# Proteins captured by EdU-dependent pull-down of repaired chromatin from UVC-irradiated human skin fibroblasts

hTert-immortalised human skin fibroblasts were irradiated with 20 J/m2 UVC. In one set of cells, DNA synthesised during repair was labelled with EdU and then pulled down with streptavidin after biotin tagging. The control cells were irradiated in the same way but never given EdU, so anything recovered from them stuck to the beads without the label. Proteins enriched here are therefore those that depend on labelled DNA for capture.

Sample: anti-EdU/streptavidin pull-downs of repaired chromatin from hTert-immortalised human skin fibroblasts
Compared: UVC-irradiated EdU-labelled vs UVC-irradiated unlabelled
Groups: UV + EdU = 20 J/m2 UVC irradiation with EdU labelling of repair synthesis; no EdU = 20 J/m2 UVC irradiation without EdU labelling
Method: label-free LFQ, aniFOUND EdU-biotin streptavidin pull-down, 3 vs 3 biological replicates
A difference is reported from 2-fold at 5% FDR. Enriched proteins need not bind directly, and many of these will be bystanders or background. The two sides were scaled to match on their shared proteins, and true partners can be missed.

Of 849 proteins tested, 143 were enriched.

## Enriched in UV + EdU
Nipped-B-like protein (NIPBL) [Q6KC79]: 9×, 3/3 agree; Centrin-2 (CETN2) [P41208]: 6.9×, 3/3 agree; Chromodomain-helicase-DNA-binding protein 4 (CHD4) [Q14839]: 6.8×, 3/3 agree; Histone H2B type 2-E (H2BC21/H2BC3/H2BC17/…) [Q16778]: 6.8×, 3/3 agree; PHD finger protein 14 (PHF14) [O94880]: 6.6×, 3/3 agree; Nucleolar transcription factor 1 (UBTF) [P17480]: 6.5×, 3/3 agree; Tyrosine-protein kinase BAZ1B (BAZ1B) [Q9UIG0]: 6.5×, 3/3 agree; Remodeling and spacing factor 1 (RSF1) [Q96T23]: 6.3×, 3/3 agree; Core histone macro-H2A.2 (MACROH2A2) [Q9P0M6]: 6.2×, 3/3 agree; Methyl-CpG-binding protein 2 (MECP2) [I6LM39]: 5.6×, 3/3 agree; Histone H1.2 (H1-2/H1-4/H1-3/…) [P16403]: 5.6×, 3/3 agree.
Histone H2B type 1-M (H2BC14/H2BC15) [Q99879]: 5.5×, 3/3 agree; Histone H3.1 (H3C1) [P68431]: 5.4×, 3/3 agree; Poly [ADP-ribose] polymerase 1 (PARP1) [P09874]: 5.3×, 3/3 agree; Histone H1.0 (H1-0) [P07305]: 5.1×, 3/3 agree; Histone H1.5 (H1-5) [P16401]: 5×, 3/3 agree; Y-box-binding protein 1 (YBX1/YBX2) [P67809]: 4.9×, 3/3 agree; Chromobox protein homolog 5 (CBX5) [P45973]: 4.8×, 3/3 agree; Chromobox protein homolog 3 (CBX3) [Q13185]: 4.7×, 3/3 agree; Integrator complex subunit 3 (INTS3) [Q68E01]: 4.5×, 3/3 agree; High mobility group protein HMG-I/HMG-Y (HMGA1) [P17096]: 4.5×, 3/3 agree; Double-strand-break repair protein rad21 homolog (RAD21) [O60216]: 4.5×, 3/3 agree.
Spermatid perinuclear RNA-binding protein (STRBP) [Q96SI9]: 4.4×, 3/3 agree; Histone H2A type 2-C (H2AC20/H2AC18/H2AC14/…) [Q16777]: 4.3×, 3/3 agree; DNA topoisomerase 1 (TOP1) [P11387]: 4.3×, 3/3 agree; SWI/SNF-related matrix-associated actin-dependent regulator of chromatin subfamily B member 1 (SMARCB1) [Q12824]: 4.2×, 3/3 agree; Paired mesoderm homeobox protein 1 (PRRX1/PRRX2) [P54821]: 4×, 3/3 agree; Histone H1.10 (H1-10) [Q92522]: 3.9×, 3/3 agree; SWI/SNF-related matrix-associated actin-dependent regulator of chromatin subfamily D member 2 (SMARCD2) [Q92925]: 3.9×, 3/3 agree; SWI/SNF-related matrix-associated actin-dependent regulator of chromatin subfamily A member 2 (SMARCA2) [P51531]: 3.8×, 3/3 agree; Major centromere autoantigen B (CENPB) [P07199]: 3.8×, 3/3 agree; Histone-binding protein RBBP4 (RBBP4/RBBP7) [Q09028]: 3.8×, 3/3 agree; PH-interacting protein (PHIP) [Q8WWQ0]: 3.8×, 3/3 agree.
SWI/SNF-related matrix-associated actin-dependent regulator of chromatin subfamily A member 1 (SMARCA1) [P28370]: 3.7×, 3/3 agree; FACT complex subunit SSRP1 (SSRP1) [Q08945]: 3.7×, 3/3 agree; Sister chromatid cohesion protein PDS5 homolog B (PDS5B) [Q9NTI5]: 3.6×, 3/3 agree; Zinc finger protein 512 (ZNF512) [Q96ME7]: 3.6×, 3/3 agree; Nucleosome-remodeling factor subunit BPTF (BPTF) [Q12830]: 3.5×, 3/3 agree; DNA repair protein complementing XP-C cells (XPC) [Q01831]: 3.5×, 3/3 agree; Single-stranded DNA-binding protein, mitochondrial (SSBP1) [Q04837]: 3.5×, 3/3 agree; Transcriptional regulator ATRX (ATRX) [P46100]: 3.5×, 3/3 agree; Nuclear receptor coactivator 5 (NCOA5) [Q9HCD5]: 3.4×, 3/3 agree; Core histone macro-H2A.1 (MACROH2A1) [O75367]: 3.4×, 3/3 agree; High mobility group protein B2 (HMGB2) [P26583]: 3.4×, 3/3 agree.
DNA topoisomerase 2-beta (TOP2B) [Q02880]: 3.4×, 3/3 agree; Histone H4 (H4C1) [P62805]: 3.4×, 3/3 agree; Scaffold attachment factor B1 (SAFB) [Q15424]: 3.4×, 3/3 agree; SWI/SNF-related matrix-associated actin-dependent regulator of chromatin subfamily A member 5 (SMARCA5) [O60264]: 3.4×, 3/3 agree; RNA-binding protein with serine-rich domain 1 (RNPS1) [Q15287]: 3.3×, 3/3 agree; Structural maintenance of chromosomes flexible hinge domain-containing protein 1 (SMCHD1) [A6NHR9]: 3.3×, 3/3 agree; FACT complex subunit SPT16 (SUPT16H) [Q9Y5B9]: 3.3×, 3/3 agree; Nuclear factor 1 X-type (NFIX) [Q14938]: 3.3×, 3/3 agree; Small nuclear ribonucleoprotein Sm D1 (SNRPD1) [P62314]: 3.3×, 3/3 agree; Actin-like protein 6A (ACTL6A) [O96019]: 3.2×, 3/3 agree; Histone H2A.V (H2AZ2/H2AZ1) [Q71UI9]: 3.1×, 3/3 agree.
Nuclear factor of activated T-cells, cytoplasmic 4 (NFATC4) [Q14934]: 3.1×, 3/3 agree; Ubiquitin-60S ribosomal protein L40 (UBB) [Q3MIH3]: 3.1×, 3/3 agree; Cohesin subunit SA-2 (STAG2) [Q8N3U4]: 3×, 3/3 agree; Zinc finger protein ubi-d4 (DPF2) [Q92785]: 3×, 3/3 agree; Replication protein A 70 kDa DNA-binding subunit (RPA1) [P27694]: 3×, 3/3 agree; Structural maintenance of chromosomes protein 1A (SMC1A) [Q14683]: 3×, 3/3 agree; AT-rich interactive domain-containing protein 1B (ARID1B) [Q8NFD5]: 3×, 3/3 agree; Cleavage and polyadenylation specificity factor subunit 2 (CPSF2) [Q9P2I0]: 2.9×, 3/3 agree; Heterogeneous nuclear ribonucleoprotein L (HNRNPL) [P14866]: 2.9×, 3/3 agree; General transcription factor IIH subunit 4 (GTF2H4) [Q92759]: 2.9×, 3/3 agree; Splicing factor U2AF 65 kDa subunit (U2AF2) [P26368]: 2.8×, 3/3 agree.
Heterochromatin protein 1-binding protein 3 (HP1BP3) [Q5SSJ5]: 2.8×, 3/3 agree; SWI/SNF-related matrix-associated actin-dependent regulator of chromatin subfamily A member 4 (SMARCA4) [P51532]: 2.8×, 3/3 agree; Structural maintenance of chromosomes protein 3 (SMC3) [Q9UQE7]: 2.7×, 3/3 agree; Active regulator of SIRT1 (RPS19BP1) [Q86WX3]: 2.7×, 3/3 agree; SWI/SNF-related matrix-associated actin-dependent regulator of chromatin subfamily E member 1 (SMARCE1) [Q969G3]: 2.7×, 3/3 agree; Cullin-4A (CUL4A) [Q13619]: 2.6×, 3/3 agree; Transformer-2 protein homolog beta (TRA2B) [P62995]: 2.6×, 3/3 agree; Dr1-associated corepressor (DRAP1) [Q14919]: 2.6×, 3/3 agree; TAR DNA-binding protein 43 (TARDBP) [Q13148]: 2.6×, 3/3 agree; Proteasome subunit alpha type-2 (PSMA2) [P25787]: 2.6×, 3/3 agree; Heterogeneous nuclear ribonucleoprotein A3 (HNRNPA3) [P51991]: 2.5×, 3/3 agree.
H/ACA ribonucleoprotein complex subunit DKC1 (DKC1) [O60832]: 2.5×, 3/3 agree; Heterogeneous nuclear ribonucleoprotein A1 (HNRNPA1) [P09651]: 2.5×, 3/3 agree; Nucleolin (NCL) [P19338]: 2.5×, 3/3 agree; WD repeat-containing protein 18 (WDR18) [Q9BV38]: 2.5×, 3/3 agree; U1 small nuclear ribonucleoprotein C (SNRPC) [P09234]: 2.5×, 3/3 agree; ATP-dependent RNA helicase DDX50 (DDX50) [Q9BQ39]: 2.5×, 3/3 agree; TP53-binding protein 1 (TP53BP1) [Q12888]: 2.4×, 3/3 agree; Cullin-4B (CUL4B) [Q13620]: 2.4×, 3/3 agree; Heterogeneous nuclear ribonucleoprotein U-like protein 2 (HNRNPUL2) [Q1KMD3]: 2.4×, 3/3 agree; Heterogeneous nuclear ribonucleoprotein D-like (HNRNPDL) [O14979]: 2.4×, 3/3 agree; U1 small nuclear ribonucleoprotein 70 kDa (SNRNP70) [P08621]: 2.4×, 3/3 agree.
Protein DEK (DEK) [P35659]: 2.4×, 3/3 agree; Serine/arginine-rich splicing factor 4 (SRSF4) [Q08170]: 2.4×, 3/3 agree; RNA-binding protein 8A (RBM8A) [Q9Y5S9]: 2.4×, 3/3 agree; Ubiquitin carboxyl-terminal hydrolase 39 (USP39) [Q53GS9]: 2.4×, 3/3 agree; Nucleosome assembly protein 1-like 1 (NAP1L1) [P55209]: 2.4×, 3/3 agree; Heterogeneous nuclear ribonucleoprotein F (HNRNPF) [P52597]: 2.4×, 3/3 agree; Splicing factor 3B subunit 4 (SF3B4) [Q15427]: 2.4×, 3/3 agree; Heterogeneous nuclear ribonucleoproteins C1/C2 (HNRNPC) [P07910]: 2.3×, 3/3 agree; RNA-binding protein Raly (RALY) [Q9UKM9]: 2.3×, 3/3 agree; RuvB-like 2 (RUVBL2) [Q9Y230]: 2.3×, 3/3 agree; DNA dC->dU-editing enzyme APOBEC-3C (APOBEC3C) [Q9NRW3]: 2.3×, 3/3 agree.
Transcription factor A, mitochondrial (TFAM) [Q00059]: 2.2×, 3/3 agree; Nucleolar protein 58 (NOP58) [Q9Y2X3]: 2.2×, 3/3 agree; Transcription intermediary factor 1-beta (TRIM28) [Q13263]: 2.2×, 3/3 agree; Splicing factor 3B subunit 6 (SF3B6) [Q9Y3B4]: 2.2×, 3/3 agree; Heterogeneous nuclear ribonucleoprotein A0 (HNRNPA0) [Q13151]: 2.2×, 3/3 agree; DBIRD complex subunit ZNF326 (ZNF326) [Q5BKZ1]: 2.2×, 3/3 agree; RuvB-like 1 (RUVBL1) [Q9Y265]: 2.2×, 3/3 agree; Serine/arginine-rich splicing factor 6 (SRSF6) [Q13247]: 2.2×, 3/3 agree; Small nuclear ribonucleoprotein Sm D2 (SNRPD2) [P62316]: 2.2×, 3/3 agree; SWI/SNF complex subunit SMARCC2 (SMARCC2) [Q8TAQ2]: 2.2×, 3/3 agree; Small nuclear ribonucleoprotein Sm D3 (SNRPD3) [P62318]: 2.2×, 3/3 agree.
Heterogeneous nuclear ribonucleoprotein H2 (HNRNPH2) [P55795]: 2.2×, 3/3 agree; Heterogeneous nuclear ribonucleoproteins A2/B1 (HNRNPA2B1) [P22626]: 2.2×, 3/3 agree; Cell division cycle and apoptosis regulator protein 1 (CCAR1) [Q8IX12]: 2.2×, 3/3 agree; U5 small nuclear ribonucleoprotein 40 kDa protein (SNRNP40) [Q96DI7]: 2.2×, 3/3 agree; Serine/arginine-rich splicing factor 10 (SRSF10) [O75494]: 2.2×, 3/3 agree; Heterogeneous nuclear ribonucleoprotein H3 (HNRNPH3) [P31942]: 2.2×, 3/3 agree; Calcium homeostasis endoplasmic reticulum protein (CHERP) [Q8IWX8]: 2.2×, 3/3 agree; Regulator of chromosome condensation (RCC1) [P18754]: 2.2×, 3/3 agree; rRNA 2'-O-methyltransferase fibrillarin (FBL) [P22087]: 2.1×, 3/3 agree; Heterogeneous nuclear ribonucleoprotein D0 (HNRNPD) [Q14103]: 2.1×, 3/3 agree; Heterogeneous nuclear ribonucleoprotein A/B (HNRNPAB) [Q99729]: 2.1×, 3/3 agree.
DNA damage-binding protein 1 (DDB1) [Q16531]: 2.1×, 3/3 agree; Small nuclear ribonucleoprotein-associated proteins B and B' (SNRPB/SNRPN) [P14678]: 2.1×, 3/3 agree; Zinc finger RNA-binding protein (ZFR) [Q96KR1]: 2.1×, 3/3 agree; Ribosomal L1 domain-containing protein 1 (RSL1D1) [O76021]: 2.1×, 3/3 agree; Serine/arginine-rich splicing factor 5 (SRSF5) [Q13243]: 2.1×, 3/3 agree; Heterogeneous nuclear ribonucleoprotein Q (SYNCRIP) [O60506]: 2.1×, 3/3 agree; Splicing factor, proline- and glutamine-rich (SFPQ) [P23246]: 2.1×, 3/3 agree; PHD finger-like domain-containing protein 5A (PHF5A) [Q7RTV0]: 2.1×, 3/3 agree; Testis-expressed protein 10 (TEX10) [Q9NXF1]: 2.1×, 3/3 agree; Heterogeneous nuclear ribonucleoprotein U (HNRNPU) [Q00839]: 2.1×, 3/3 agree; Polyadenylate-binding protein 2 (PABPN1/BCL2L2) [Q86U42]: 2.1×, 3/3 agree.
Heterogeneous nuclear ribonucleoprotein K (HNRNPK) [P61978]: 2×, 3/3 agree; Mitochondrial import receptor subunit TOM70 (TOMM70) [O94826]: 2×, 3/3 agree; Large ribosomal subunit protein uL1 (RPL10A) [P62906]: 2×, 3/3 agree; Ribosomal biogenesis protein LAS1L (LAS1L) [Q9Y4W2]: 2×, 3/3 agree; Proline-, glutamic acid- and leucine-rich protein 1 (PELP1) [Q8IZL8]: 2×, 3/3 agree; THO complex subunit 4 (ALYREF) [Q86V81]: 2×, 3/3 agree; Eukaryotic initiation factor 4A-III (EIF4A3) [P38919]: 2×, 3/3 agree; Pre-mRNA-processing factor 19 (PRPF19) [Q9UMS4]: 2×, 3/3 agree; Myb-binding protein 1A (MYBBP1A) [Q9BQG0]: 2×, 3/3 agree.

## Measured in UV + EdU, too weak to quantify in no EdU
CCAAT/enhancer-binding protein beta (CEBPB) [P17676]: 3/3 replicates; F-box only protein 28 (FBXO28) [Q9NVF7]: 3/3 replicates.

Chromatin proteins dominate the enriched set. These include histones, the heterochromatin proteins CBX3 and CBX5, the cohesin subunits RAD21 and SMC1A with the cohesin loader NIPBL, and SWI/SNF subunits. Centrin-2, a partner of the damage sensor XPC in nucleotide excision repair, is among the most enriched, and PARP1 and TOP1 also rise. Any DNA replicated in S-phase cells during labelling also takes up EdU, so part of this capture may come from replicated rather than repaired DNA.